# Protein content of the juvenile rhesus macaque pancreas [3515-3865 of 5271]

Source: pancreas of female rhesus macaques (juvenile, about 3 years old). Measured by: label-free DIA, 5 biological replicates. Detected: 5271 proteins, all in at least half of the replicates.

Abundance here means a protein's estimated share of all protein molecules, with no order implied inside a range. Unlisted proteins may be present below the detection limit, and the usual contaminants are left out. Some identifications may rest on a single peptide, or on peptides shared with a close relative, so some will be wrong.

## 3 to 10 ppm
A0A0H4LFN4 (Immunglobulin light chain variable region); A0A1D5Q0H1; A0A1D5Q193; A0A1D5Q1X9; A0A1D5Q208; A0A1D5Q311; A0A1D5Q3I6; A0A1D5Q3J7; A0A1D5Q3Y4.
A0A1D5Q477; A0A1D5Q7F5; A0A1D5Q7X9; A0A1D5Q8H1; A0A1D5QBC4 (RNA-binding protein 3); A0A1D5QBV0; A0A1D5QC65; A0A1D5QEA3; A0A1D5QG54.
A0A1D5QGS0; A0A1D5QK63; A0A1D5QLD7; A0A1D5QMC0; A0A1D5QUE9; A0A1D5QWD2; A0A1D5QWJ0; A0A1D5QY08; A0A1D5R162.
A0A1D5R5B2; A0A1D5R689; A0A1D5R8P4; A0A1D5RA11; A0A1D5RAY2; A0A1D5RAZ4; A0A1D5RBT1 (Chromosome 15 open reading frame 48); A0A1D5RBV9; A0A1D5RCQ1.
A0A1D5RCT4; A0A1D5RFZ9; A0A1D5RI85; A0A1D5RL07; AAK1 (AP2 associated kinase 1); ABCF2 (ATP binding cassette subfamily F member 2); ACACA (Acetyl-CoA carboxylase 1); ACAP2 (Arf-GAP with coiled-coil, ANK repeat and PH domain-containing protein); ACSS2 (Acetyl-coenzyme A synthetase, cytoplasmic).
ADSSL1 (Adenylosuccinate synthetase isozyme 1); AKT2 (non-specific serine/threonine protein kinase); AMPD3 (AMP deaminase); ANAPC4 (Anaphase-promoting complex subunit 4); ANKMY2 (Ankyrin repeat and MYND domain-containing protein 2); APTX (Aprataxin); ARMT1 (Sugar phosphate phosphatase); ASB11 (Ankyrin repeat and SOCS box containing 11); ATG4C (Cysteine protease).
ATG5 (Autophagy protein 5); ATG7 (Ubiquitin-like modifier-activating enzyme ATG7); ATP1B3 (Sodium/potassium-transporting ATPase subunit beta); ATP2A3 (Calcium-transporting ATPase); ATPAF1 (ATP synthase mitochondrial F1 complex assembly factor 1 isoform 1); AUP1 (Lipid droplet-regulating VLDL assembly factor AUP1); B4GALT1 (Beta-1,4-galactosyltransferase); B4GALT5 (glucosylceramide beta-1,4-galactosyltransferase); BAG2 (BAG family molecular chaperone regulator 2).
BCL2L13 (BCL2 like 13); BIRC6 (Dual E2 ubiquitin-conjugating enzyme/E3 ubiquitin-protein ligase BIRC6); BRIX1 (Ribosome biogenesis protein BRX1 homolog); BYSL (Bystin like); C1H1orf50 (Chromosome 1 C1orf50 homolog); CADM4 (Cell adhesion molecule 4); CCDC88C (Coiled-coil domain containing 88C); CD93 (Complement component C1q receptor); CDC42BPB (Serine/threonine-protein kinase MRCK beta).
CDK6 (cyclin-dependent kinase); CDKAL1 (tRNA-t(6)A37 methylthiotransferase); CDKN2AIP (CDKN2A interacting protein); CDKN2C (Cyclin-dependent kinase 4 inhibitor C); CGGBP1 (CGG triplet repeat-binding protein 1); CHORDC1 (Cysteine and histidine-rich domain-containing protein 1); CHTOP (Chromatin target of PRMT1); CHURC1 (Protein farnesyltransferase subunit beta); CLGN (Calmegin).
CNOT3 (CCR4-NOT transcription complex subunit 3); CNOT9 (CCR4-NOT transcription complex subunit 9); CNRIP1 (CB1 cannabinoid receptor-interacting protein 1); COMMD3 (COMM domain-containing protein 3); COMMD5 (COMM domain-containing protein 5); COMMD6 (COMM domain-containing protein 6); CORO1A (Coronin); CP (Ceruloplasmin); CTSZ (Cathepsin Z).
CTU2 (Cytoplasmic tRNA 2-thiolation protein 2); CUL4A (Cullin-4A); CUX1 (Homeobox protein cut-like); CXADR (CXADR Ig-like cell adhesion molecule); CYP27A1 (Cytochrome P450 family 27 subfamily A member 1); DCUN1D1 (DCN1-like protein); DDX39A (RNA helicase); DHRS7B (Dehydrogenase/reductase SDR family member 7B); DIS3L2 (DIS3-like exonuclease 2).
DNAAF10 (Dynein axonemal assembly factor 10); DNAJB9 (DnaJ homolog subfamily B member 9); DNAJC13 (DnaJ heat shock protein family (Hsp40) member C13); DTX2 (E3 ubiquitin-protein ligase); DYM (Dymeclin); ECSIT (Evolutionarily conserved signaling intermediate in Toll pathway, mitochondrial); EEF1AKMT4 (EEF1AKMT4-ECE2 readthrough transcript protein); EFR3A (Protein EFR3 homolog A); EGK_00034 (Huntingtin).
EGK_00954 (DBIRD complex subunit ZNF326); EGK_01024 (Alpha-amylase); EGK_02132 (Translin-associated protein X); EGK_02467 (Ubiquinol-cytochrome c chaperone domain-containing protein); EGK_02840 (Ig-like domain-containing protein); EGK_03188 (Selenoprotein O); EGK_03208 (Ethanolamine kinase); EGK_03515 (Tyrosine--tRNA ligase); EGK_03648 (Letm1 RBD domain-containing protein).
EGK_04089 (Apoptotic protease-activating factor 1); EGK_09508 (Tubulin beta chain); EGK_09942 (Perilipin-4); EGK_10308 (procollagen galactosyltransferase); EGK_11751 (Cytochrome P450 family 8 subfamily B member 1); EGK_11933 (Carboxylic ester hydrolase); EGK_12465 (Periplakin); EGK_12556 (GP-PDE domain-containing protein); EGK_13124 (Mitochondrial inner membrane m-AAA protease component paraplegin).
EGK_13191 (1-acyl-sn-glycerol-3-phosphate acyltransferase gamma); EGK_14004 (DUF4097 domain-containing protein); EGK_14420 (Receptor-interacting serine/threonine-protein kinase 1); EGK_15363 (Receptor-type tyrosine-protein phosphatase kappa); EGK_16567 (Microtubule-associated protein 1B); EGK_17842 (Protein unc-45 homolog A); EGK_18301 (Protein PALS1); EGK_18884 (Ankyrin-1); EGK_19348 (Epiplakin).
EGK_19372 (Cleavage and polyadenylation specificity factor subunit 1); EGK_19405 (Nucleolar GTP-binding protein 1); EGK_19744 (J domain-containing protein); EGK_19911 (Retinol-binding protein 4); EHBP1 (EH domain-binding protein 1 isoform 2); EIF1AD (Probable RNA-binding protein EIF1AD); EIF4E2 (Eukaryotic translation initiation factor 4E type 2); EIF4EBP3 (Eukaryotic translation initiation factor 4E binding protein 3); EIF4G3 (Eukaryotic translation initiation factor 4 gamma 3).
ENOPH1 (Enolase-phosphatase E1); EPN2 (Epsin 2); EPS15 (Epidermal growth factor receptor pathway substrate 15); ERG28 (Ergosterol biosynthesis 28 homolog); EXOC1 (Exocyst complex component 1); EXOSC2 (Exosome component 2); EXOSC7 (Exosome component 7); F6SHW5; F6T7J4.
F6TNZ1; F6U181; F6USU2; F6W7U4 (Retinol binding protein 7); F6XVG6; F6Y9C8; F6YYX4; F7ALB7; F7C878.
F7EBS1; F7ED82; F7FLE8; F7GFR4; F7GG28; F7GK25; F7GKC7; F7GSM0; F7HJI6.
F7HJY6; FAF1 (Fas associated factor 1); FAM120B (Constitutive coactivator of peroxisome proliferator-activated receptor gamma); FAM151B (Family with sequence similarity 151 member B); FAM160B1 (Protein FAM160B1 isoform a); FBLN2 (Fibulin-2); FBXO7 (F-box only protein 7); FCHO2 (F-BAR domain only protein 2); FGF2 (Fibroblast growth factor).
FIP1L1 (Pre-mRNA 3'-end-processing factor FIP1); FITM2 (Fat storage-inducing transmembrane protein 2); FYCO1 (FYVE and coiled-coil domain-containing protein 1); G7NA88; GAK (Cyclin-G-associated kinase); GAPVD1 (GTPase-activating protein and VPS9 domain-containing protein 1); GDPGP1 (GDP-D-glucose phosphorylase 1); GFM2 (Ribosome-releasing factor 2, mitochondrial); GIMAP5 (GTPase, IMAP family member 5).
GIT1 (GIT ArfGAP 1); GNAO1 (Guanine nucleotide-binding protein G(o) subunit alpha); GOLGA4 (Golgin subfamily A member 4 isoform 1); GPLD1 (Phosphatidylinositol-glycan-specific phospholipase D); GTPBP3 (5-taurinomethyluridine-[tRNA] synthase subunit GTPB3, mitochondrial); H9FRU4; HABP2 (Factor VII-activating protease); HECTD1 (E3 ubiquitin-protein ligase); HIP1R (Huntingtin-interacting protein 1-related protein).
HMGCS1 (Hydroxymethylglutaryl-CoA synthase); HRAS (small monomeric GTPase); HSBP1 (Heat shock factor-binding protein 1); HSPA2 (Heat shock-related 70 kDa protein 2); HYCC2 (Hyccin PI4KA lipid kinase complex subunit 2); INTS2 (Integrator complex subunit 2); INTS7 (Integrator complex subunit 7); INTS8 (Integrator complex subunit 8); ITIH2 (Inter-alpha-trypsin inhibitor heavy chain 2).
KIF21A (Kinesin-like protein KIF21A); KIF3A (Kinesin-like protein); L1CAM (Neural cell adhesion molecule L1); LARS2 (leucine--tRNA ligase); LBR (Delta(14)-sterol reductase LBR); LOC114669852 (Reticulocalbin-3); LOC694538 (Guanylate binding protein 3); LOC695267 (Supervillin); LOC702827 (Gamma-aminobutyric acid receptor-associated protein).
LPP (LIM domain containing preferred translocation partner in lipoma); LSM14A (LSM14A mRNA processing body assembly factor); LYN (Tyrosine-protein kinase); LZTS1 (Leucine zipper tumor suppressor 1); MACF1 (Microtubule actin crosslinking factor 1); MAN1A2 (alpha-1,2-Mannosidase); MAPKAPK2 (non-specific serine/threonine protein kinase); MARCHF5 (E3 ubiquitin-protein ligase MARCHF5); MB (Myoglobin).
MEF2D (Myocyte enhancer factor 2D); MEIS1 (Homeobox protein Meis1); METAP1 (Methionine aminopeptidase); MMS19 (MMS19 nucleotide excision repair protein); MOCS2 (Molybdopterin synthase catalytic subunit); MRPL10 (Large ribosomal subunit protein uL10m); MRPL57 (Mitochondrial ribosomal protein L57); MRPS31 (Small ribosomal subunit protein mS31); MRPS9 (Small ribosomal subunit protein uS9m).
MTM1 (Myotubularin); MTMR6 (Myotubularin related protein 6); MYEF2 (Myelin expression factor 2); NAA16 (N-alpha-acetyltransferase 16, NatA auxiliary subunit); NCK2 (Cytoplasmic protein); NDUFAF4 (NADH dehydrogenase [ubiquinone] 1 alpha subcomplex assembly factor 4); NISCH (Nischarin); NOL3 (Nucleolar protein 3); NSUN4 (5-cytosine rRNA methyltransferase NSUN4).
NT5C2 (Cytosolic purine 5'-nucleotidase); NT5C3B (5'-nucleotidase); NTAN1 (N-terminal asparagine amidase); NUB1 (NEDD8 ultimate buster 1); NUFIP2 (Nuclear FMR1 interacting protein 2); NUP214 (Nuclear pore complex protein Nup214); NUP37 (Nucleoporin Nup37); NUP58 (Nucleoporin 58); OAS3 (2'-5'-oligoadenylate synthase 3).
OMA1 (Tumor-associated calcium signal transducer 2); ORMDL2 (ORM1-like protein); OXR1 (Oxidation resistance protein 1); PAAF1 (Proteasomal ATPase associated factor 1); PARP12 (Protein mono-ADP-ribosyltransferase PARP12); PARP4 (Poly [ADP-ribose] polymerase); PCSK2 (Neuroendocrine convertase 2); PDCD11 (Protein RRP5 homolog); PDK2 (Protein-serine/threonine kinase).
PDS5B (PDS5 cohesin associated factor B); PDZD11 (PDZ domain-containing protein 11); PEX10 (Peroxisome biogenesis factor 10); PEX5 (Peroxisomal targeting signal 1 receptor); PFDN4 (Prefoldin subunit 4); PHYKPL (5-phosphohydroxy-L-lysine phospho-lyase); PKLR (Pyruvate kinase); PLRG1 (Pleiotropic regulator 1); PLXNB2 (Plexin-B2).
POLR2A (DNA-directed RNA polymerase subunit); POLR2C (DNA-directed RNA polymerase II subunit RPB3); PPFIBP2 (PPFIA binding protein 2); PPIL4 (Peptidyl-prolyl cis-trans isomerase); PPP4C (Serine/threonine-protein phosphatase); PRKAB1 (5'-AMP-activated protein kinase subunit beta-1); PRKCH (Protein kinase C); PRPF40A (Pre-mRNA-processing factor 40 homolog A); PRRC2C (Proline rich coiled-coil 2C).
PRX (Periaxin); PSMG3 (Proteasome assembly chaperone 3); PSTPIP2 (Proline-serine-threonine phosphatase interacting protein 2); PTP4A1 (protein-tyrosine-phosphatase); RABIF (Guanine nucleotide exchange factor MSS4); RAD21 (RAD21 cohesin complex component); RALGAPA2 (Ral GTPase activating protein catalytic subunit alpha 2); RANGAP1 (Ran GTPase-activating protein 1); RAP2B (Ras-related protein Rap-2).
RBM26 (RNA-binding protein 26); RFC3 (Replication factor C subunit 3); RIC8A (Synembryn); RNASE4 (Ribonuclease 4); SERPIND1 (Heparin cofactor 2); SETD7 (Histone-lysine N-methyltransferase SETD7); SFXN4 (Sideroflexin-4); SGPL1 (Sphingosine-1-phosphate lyase 1); SHOC2 (Leucine-rich repeat protein SHOC-2).
SIRT5 (NAD-dependent protein deacylase sirtuin-5, mitochondrial); SLC25A15 (Mitochondrial ornithine transporter 1); SLC27A2 (long-chain-fatty-acid--CoA ligase); SLC29A1 (Heat shock protein 90 alpha family class B member 1); SLC30A5 (Zinc transporter); SLC41A1 (Ras-related protein Rab); SLC9A3R2 (Na(+)/H(+) exchange regulatory cofactor NHE-RF2 isoform a); SLCO2A1 (Solute carrier organic anion transporter family member); SLFN5 (Schlafen family member 5).
SLMAP (Sarcolemmal membrane-associated protein); SMARCA1 (SWI/SNF related, matrix associated, actin dependent regulator of chromatin, subfamily a, member 1); SMARCC1 (SWI/SNF related, matrix associated, actin dependent regulator of chromatin subfamily c member 1); SMCHD1 (Structural maintenance of chromosomes flexible hinge domain-containing protein 1); SMPD2 (Sphingomyelin phosphodiesterase 2); SOAT1 (O-acyltransferase); SON (SON DNA and RNA binding protein); SPART (Spartin); SPATS2 (Spermatosis associated serine rich 2).
SQSTM1 (Sequestosome-1); STAM2 (Signal transducing adaptor molecule 2); STAT5A (Signal transducer and activator of transcription); STK26 (Serine/threonine-protein kinase 26); SYNE2 (Nesprin-2); SYNRG (Synergin gamma); TACC2 (Transforming acidic coiled-coil containing protein 2); TFRC (Transferrin receptor protein 1); TIMM17B (Translocase of inner mitochondrial membrane 17B).
TNNI3K (TNNI3 interacting kinase); TNXB (Tenascin XB); TP53BP1 (TP53-binding protein 1); TPMT (Thiopurine S-methyltransferase); TRAPPC11 (Trafficking protein particle complex subunit 11); TRAPPC6B (Trafficking protein particle complex subunit 6B); TRMT1 (tRNA (guanine(26)-N(2))-dimethyltransferase); TRMT2A (tRNA (uracil-5-)-methyltransferase homolog A); TRMT5 (tRNA (guanine(37)-N1)-methyltransferase).
TSPYL5 (Testis-specific Y-encoded-like protein 5); TTC39A (Tetratricopeptide repeat domain 39A); TTC7B (Tetratricopeptide repeat protein 7B); UBL4A (Ubiquitin like 4A); UBQLN4 (Ubiquilin-4); UBXN6 (UBX domain-containing protein 6); USP8 (Ubiquitin carboxyl-terminal hydrolase 8); VARS2 (Valine--tRNA ligase, mitochondrial); VCPIP1 (Deubiquitinating protein VCPIP1).
VPS37B (VPS37B subunit of ESCRT-I); VPS50 (VPS50 subunit of EARP/GARPII complex); WDR37 (WD repeat-containing protein 37); WDR45 (WD repeat domain phosphoinositide-interacting protein 4); XIAP (E3 ubiquitin-protein ligase XIAP); YLPM1 (YLP motif-containing protein 1); ZC3H11A (Zinc finger CCCH domain-containing protein 11A); ZNF598 (RING-type E3 ubiquitin transferase); ZSCAN18 (Zinc finger and SCAN domain containing 18).